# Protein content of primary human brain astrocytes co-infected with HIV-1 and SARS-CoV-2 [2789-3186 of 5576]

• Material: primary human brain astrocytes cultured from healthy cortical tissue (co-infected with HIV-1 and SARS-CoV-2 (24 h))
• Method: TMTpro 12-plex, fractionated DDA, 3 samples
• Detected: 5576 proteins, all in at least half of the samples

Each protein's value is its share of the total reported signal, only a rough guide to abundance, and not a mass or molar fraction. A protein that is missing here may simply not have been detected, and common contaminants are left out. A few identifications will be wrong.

2789. LRRFIP1; 40 ppm
2790. FBLN1; 40 ppm
2791. EXOC5; 40 ppm
2792. MAP4K4; 40 ppm
2793. EXOSC7; 40 ppm
2794. PMM2; 40 ppm
2795. SKIC2; 39 ppm
2796. SLC15A4; 39 ppm
2797. MKRN2; 39 ppm
2798. TMT1A; 39 ppm
2799. CTPS1; 39 ppm
2800. SNAP29; 39 ppm
2801. SACS; 39 ppm
2802. THOC7; 39 ppm
2803. MIF; 39 ppm
2804. FMNL2; 39 ppm
2805. SLC1A5; 39 ppm
2806. NCS1; 39 ppm
2807. TGOLN2; 39 ppm
2808. NOL11; 39 ppm
2809. PDCD5; 39 ppm
2810. MRPL4; 39 ppm
2811. GATAD2B; 39 ppm
2812. TRIP6; 39 ppm
2813. RPL7L1; 39 ppm
2814. RFC2; 39 ppm
2815. SERPINB8; 39 ppm
2816. DBI; 39 ppm
2817. RRM2B; 39 ppm
2818. TTC1; 39 ppm
2819. EPN2; 39 ppm
2820. METTL14; 39 ppm
2821. PTPN12; 39 ppm
2822. EXOC8; 39 ppm
2823. ELMO2; 39 ppm
2824. GGT7; 39 ppm
2825. NPM3; 39 ppm
2826. SCAF4; 38 ppm
2827. PEDS1; 38 ppm
2828. NHERF2; 38 ppm
2829. USE1; 38 ppm
2830. EPM2AIP1; 38 ppm
2831. VKORC1L1; 38 ppm
2832. TMEM167A; 38 ppm
2833. DNTTIP2; 38 ppm
2834. DCAKD; 38 ppm
2835. ME1; 38 ppm
2836. TVP23C; 38 ppm
2837. MBLAC2; 38 ppm
2838. SLC35A4; 38 ppm
2839. WDR44; 38 ppm
2840. SCAF1; 38 ppm
2841. NFASC; 38 ppm
2842. EI24; 38 ppm
2843. THNSL1; 38 ppm
2844. RETREG3; 38 ppm
2845. TRIM56; 38 ppm
2846. LDLR; 38 ppm
2847. DRAP1; 38 ppm
2848. MTCH1; 38 ppm
2849. CARM1; 38 ppm
2850. CCDC80; 38 ppm
2851. MSH6; 38 ppm
2852. RRP8; 38 ppm
2853. GOLGA7; 38 ppm
2854. PACS1; 38 ppm
2855. ARFGAP2; 38 ppm
2856. SMPD4; 38 ppm
2857. YTHDF2; 38 ppm
2858. ISOC2; 38 ppm
2859. NOTCH2; 38 ppm
2860. BRD4; 38 ppm
2861. CP; 38 ppm
2862. ARMC1; 38 ppm
2863. IRGQ; 38 ppm
2864. SNRPE; 38 ppm
2865. TMF1; 37 ppm
2866. WDR36; 37 ppm
2867. SLC33A1; 37 ppm
2868. PTDSS1; 37 ppm
2869. DDX54; 37 ppm
2870. NME4; 37 ppm
2871. BAG3; 37 ppm
2872. CUX1; 37 ppm
2873. DNAJC16; 37 ppm
2874. NUP37; 37 ppm
2875. GOLM1; 37 ppm
2876. UTP15; 37 ppm
2877. PPP5C; 37 ppm
2878. MRPS17; 37 ppm
2879. AGPAT4; 37 ppm
2880. GNAI1; 37 ppm
2881. SLC27A1; 37 ppm
2882. PHLDB2; 37 ppm
2883. MAN1A2; 37 ppm
2884. COG4; 37 ppm
2885. DCPS; 37 ppm
2886. TJP2; 37 ppm
2887. PEPD; 37 ppm
2888. SDR39U1; 37 ppm
2889. ATP6V1F; 37 ppm
2890. LAMTOR2; 37 ppm
2891. BNIP3; 37 ppm
2892. SELENOH; 37 ppm
2893. NAA10; 37 ppm
2894. NIF3L1; 37 ppm
2895. TGFBR1; 37 ppm
2896. INTS1; 37 ppm
2897. MRPL53; 37 ppm
2898. UQCC1; 37 ppm
2899. DCAF8; 37 ppm
2900. LOX; 37 ppm
2901. POSTN; 37 ppm
2902. MRPL20; 36 ppm
2903. EIF2B2; 36 ppm
2904. CHORDC1; 36 ppm
2905. ABHD14B; 36 ppm
2906. ARHGAP17; 36 ppm
2907. HSP90B2P; 36 ppm
2908. MARCHF5; 36 ppm
2909. RIC8A; 36 ppm
2910. MCTS1; 36 ppm
2911. CDKN2AIP; 36 ppm
2912. DCTN4; 36 ppm
2913. RBM6; 36 ppm
2914. EFEMP2; 36 ppm
2915. DIP2B; 36 ppm
2916. EDEM3; 36 ppm
2917. DEGS1; 36 ppm
2918. DLGAP4; 36 ppm
2919. VAC14; 36 ppm
2920. MRPL18; 36 ppm
2921. CTHRC1; 36 ppm
2922. TOM1; 36 ppm
2923. LACTB2; 36 ppm
2924. MRPL57; 36 ppm
2925. IMP3; 36 ppm
2926. UTP6; 36 ppm
2927. NCK1; 36 ppm
2928. BIN1; 36 ppm
2929. WDR77; 36 ppm
2930. ZFPL1; 36 ppm
2931. FUNDC2; 36 ppm
2932. NOVA2; 36 ppm
2933. MMGT1; 36 ppm
2934. NDUFAB1; 36 ppm
2935. GOLPH3; 35 ppm
2936. SUPT4H1; 35 ppm
2937. ABR; 35 ppm
2938. TFIP11; 35 ppm
2939. TOR1A; 35 ppm
2940. MRPS15; 35 ppm
2941. CCDC90B; 35 ppm
2942. RAB4B; 35 ppm
2943. NOL6; 35 ppm
2944. PTPRK; 35 ppm
2945. NF2; 35 ppm
2946. SH3BP1; 35 ppm
2947. CLUH; 35 ppm
2948. NID2; 35 ppm
2949. NIP7; 35 ppm
2950. CNOT2; 35 ppm
2951. PPP6R3; 35 ppm
2952. CLIP2; 35 ppm
2953. DIAPH2; 35 ppm
2954. CSNK1D; 35 ppm
2955. RAB11FIP1; 35 ppm
2956. DHX16; 35 ppm
2957. TMEM160; 35 ppm
2958. TMEM205; 35 ppm
2959. WDR48; 35 ppm
2960. PLCD1; 35 ppm
2961. SRM; 35 ppm
2962. TMEM192; 35 ppm
2963. RWDD1; 35 ppm
2964. STK24; 34 ppm
2965. HRAS; 34 ppm
2966. TIMMDC1; 34 ppm
2967. GNB2; 34 ppm
2968. MSI1; 34 ppm
2969. COG2; 34 ppm
2970. GAS6; 34 ppm
2971. BCL2L1; 34 ppm
2972. CHD2; 34 ppm
2973. PLCG1; 34 ppm
2974. FAM177A1; 34 ppm
2975. ARF5; 34 ppm
2976. RABGAP1; 34 ppm
2977. RBPMS; 34 ppm
2978. EIF2B3; 34 ppm
2979. RASA3; 34 ppm
2980. QDPR; 34 ppm
2981. CAVIN2; 34 ppm
2982. DRG2; 34 ppm
2983. RAD23A; 34 ppm
2984. CARD19; 34 ppm
2985. BNIP1; 34 ppm
2986. APPL1; 34 ppm
2987. RBMS2; 34 ppm
2988. ESF1; 34 ppm
2989. ISCA2; 34 ppm
2990. PIN1; 34 ppm
2991. SEC24A; 34 ppm
2992. CMTR1; 34 ppm
2993. SRPX; 34 ppm
2994. MAP1S; 34 ppm
2995. MEST; 34 ppm
2996. ITGA6; 34 ppm
2997. UCHL3; 34 ppm
2998. SHC1; 34 ppm
2999. NSA2; 34 ppm
3000. SELENBP1; 34 ppm
3001. TIPRL; 34 ppm
3002. TPST2; 34 ppm
3003. PYM1; 34 ppm
3004. CROT; 34 ppm
3005. MMAA; 34 ppm
3006. INTS4; 34 ppm
3007. GALE; 34 ppm
3008. UBXN6; 34 ppm
3009. PALS1; 34 ppm
3010. CHMP2A; 33 ppm
3011. RRP1B; 33 ppm
3012. BRD3; 33 ppm
3013. EXOSC6; 33 ppm
3014. CYP1B1; 33 ppm
3015. MPP2; 33 ppm
3016. SCAF11; 33 ppm
3017. LYPLA1; 33 ppm
3018. RAB43; 33 ppm
3019. PSMB10; 33 ppm
3020. CERCAM; 33 ppm
3021. RPRD1A; 33 ppm
3022. MMS19; 33 ppm
3023. PLA2G4A; 33 ppm
3024. ETV6; 33 ppm
3025. MBNL1; 33 ppm
3026. GOLGA8R; 33 ppm
3027. DIXDC1; 33 ppm
3028. MACROD1; 33 ppm
3029. UMPS; 33 ppm
3030. HNRNPCL1; 33 ppm
3031. SEPTIN10; 33 ppm
3032. TMEM63B; 33 ppm
3033. POLR2H; 33 ppm
3034. TRIQK; 33 ppm
3035. WASHC5; 33 ppm
3036. SPG21; 33 ppm
3037. GUK1; 33 ppm
3038. TIA1; 33 ppm
3039. GULP1; 33 ppm
3040. SCFD2; 33 ppm
3041. EFNB2; 33 ppm
3042. ARL3; 33 ppm
3043. LSG1; 33 ppm
3044. CNOT3; 33 ppm
3045. EXOSC8; 33 ppm
3046. MIDEAS; 33 ppm
3047. TMEM165; 33 ppm
3048. SEPHS1; 33 ppm
3049. EIF2AK4; 33 ppm
3050. MOSPD2; 33 ppm
3051. PDXDC1; 33 ppm
3052. COX15; 33 ppm
3053. DUSP3; 32 ppm
3054. B4GALT1; 32 ppm
3055. BAX; 32 ppm
3056. RAP2B; 32 ppm
3057. YBX3; 32 ppm
3058. GGPS1; 32 ppm
3059. RBBP6; 32 ppm
3060. RTN2; 32 ppm
3061. AP3M1; 32 ppm
3062. ISYNA1; 32 ppm
3063. SPIN1; 32 ppm
3064. HMG20A; 32 ppm
3065. CFI; 32 ppm
3066. NELFE; 32 ppm
3067. SLC25A46; 32 ppm
3068. SUCO; 32 ppm
3069. UBXN1; 32 ppm
3070. CEBPZ; 32 ppm
3071. MYO1E; 32 ppm
3072. NCOR2; 32 ppm
3073. RCC1L; 32 ppm
3074. SEC24B; 32 ppm
3075. TOR4A; 32 ppm
3076. DNAJC9; 32 ppm
3077. COQ9; 32 ppm
3078. CUL4A; 32 ppm
3079. LRRC15; 32 ppm
3080. TYMP; 32 ppm
3081. TMOD2; 32 ppm
3082. WASHC4; 32 ppm
3083. PPIE; 31 ppm
3084. VMA22; 31 ppm
3085. ATAD3B; 31 ppm
3086. HYCC1; 31 ppm
3087. MAOA; 31 ppm
3088. GLRX5; 31 ppm
3089. EXOC6B; 31 ppm
3090. TMEM65; 31 ppm
3091. PPWD1; 31 ppm
3092. RECK; 31 ppm
3093. VPS28; 31 ppm
3094. APIP; 31 ppm
3095. AHCTF1; 31 ppm
3096. PWP2; 31 ppm
3097. UBAC2; 31 ppm
3098. DCTN3; 31 ppm
3099. IRF2BP1; 31 ppm
3100. C1orf198; 31 ppm
3101. UAP1; 31 ppm
3102. TTN; 31 ppm
3103. UTP4; 31 ppm
3104. OASL; 31 ppm
3105. WDR46; 31 ppm
3106. RBM38; 31 ppm
3107. IGSF8; 31 ppm
3108. SMARCD1; 31 ppm
3109. KPNA1; 31 ppm
3110. ANLN; 30 ppm
3111. MRPL16; 30 ppm
3112. VPS33A; 30 ppm
3113. TRAPPC8; 30 ppm
3114. GTF2E2; 30 ppm
3115. DAAM2; 30 ppm
3116. PRPF38B; 30 ppm
3117. PAXBP1; 30 ppm
3118. MOB1B; 30 ppm
3119. GNB4; 30 ppm
3120. TIMM23; 30 ppm
3121. GABPA; 30 ppm
3122. SUMF1; 30 ppm
3123. CYP27A1; 30 ppm
3124. MTFR1L; 30 ppm
3125. DPP4; 30 ppm
3126. SDHD; 30 ppm
3127. TXNL4A; 30 ppm
3128. LAMC3; 30 ppm
3129. RNF114; 30 ppm
3130. TMX4; 30 ppm
3131. ACACA; 30 ppm
3132. COASY; 30 ppm
3133. CCDC86; 30 ppm
3134. CRELD2; 30 ppm
3135. GPNMB; 30 ppm
3136. BTAF1; 30 ppm
3137. SIGMAR1; 30 ppm
3138. NUDCD3; 30 ppm
3139. RAPH1; 30 ppm
3140. TMEM179B; 30 ppm
3141. ZC3H11A; 30 ppm
3142. ZC3H7B; 30 ppm
3143. MRPS18B; 30 ppm
3144. BRD7; 30 ppm
3145. COG6; 30 ppm
3146. OGFOD3; 30 ppm
3147. CADM4; 30 ppm
3148. ZNF23; 30 ppm
3149. ZFYVE1; 30 ppm
3150. OAS1; 30 ppm
3151. MPHOSPH8; 30 ppm
3152. TOMM22; 30 ppm
3153. MSRB3; 29 ppm
3154. RIDA; 29 ppm
3155. POLR2G; 29 ppm
3156. GPR108; 29 ppm
3157. ENDOG; 29 ppm
3158. EIF2B1; 29 ppm
3159. GTPBP1; 29 ppm
3160. WASH2P; 29 ppm
3161. NAA50; 29 ppm
3162. AZGP1; 29 ppm
3163. SERINC1; 29 ppm
3164. IFI35; 29 ppm
3165. ZNF185; 29 ppm
3166. AATF; 29 ppm
3167. PAK1IP1; 29 ppm
3168. ACAD8; 29 ppm
3169. MSMO1; 29 ppm
3170. GABARAP; 29 ppm
3171. UTP11; 29 ppm
3172. CDC42EP1; 29 ppm
3173. NPEPL1; 29 ppm
3174. ANO10; 29 ppm
3175. SYAP1; 29 ppm
3176. IFIT5; 29 ppm
3177. S100A16; 29 ppm
3178. FKBP15; 29 ppm
3179. ATG9A; 29 ppm
3180. STAU2; 29 ppm
3181. MEMO1; 29 ppm
3182. RIF1; 29 ppm
3183. COG5; 29 ppm
3184. OSBPL5; 29 ppm
3185. GPD1L; 29 ppm
3186. DGUOK; 29 ppm